# mcd-1, Modifier of cell death in Caenorhabditis elegans [B7FAS0]

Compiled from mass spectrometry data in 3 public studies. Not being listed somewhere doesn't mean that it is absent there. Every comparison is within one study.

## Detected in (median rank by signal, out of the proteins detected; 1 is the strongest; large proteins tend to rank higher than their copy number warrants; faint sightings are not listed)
• embryo  no. 1100 of 1900 (1 study)
• young adult  no. 3200 of 5400 (1 study)
• whole animal  no. 3600 of 6000 (1 study)

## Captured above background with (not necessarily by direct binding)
• UFD-3 TurboID pull-down vs no TurboID control, in streptavidin pull-downs from Caenorhabditis elegans worms: quantified only in UFD-3 TurboID (n=3)